Title: MIER1 (MIER1 transcriptional regulator) in Chlorocebus sabaeus

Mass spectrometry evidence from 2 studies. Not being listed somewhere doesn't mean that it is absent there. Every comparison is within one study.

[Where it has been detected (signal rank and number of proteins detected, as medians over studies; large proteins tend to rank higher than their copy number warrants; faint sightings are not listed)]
Vero E6 cells (Chlorocebus sabaeus with Severe acute respiratory syndrome coronavirus 2): no. 2000 of 6100 (1 study)
Vero E6 cells: no. 2000 of 6100 (1 study)
COS-7 cells: no. 5500 of 7900 (1 study)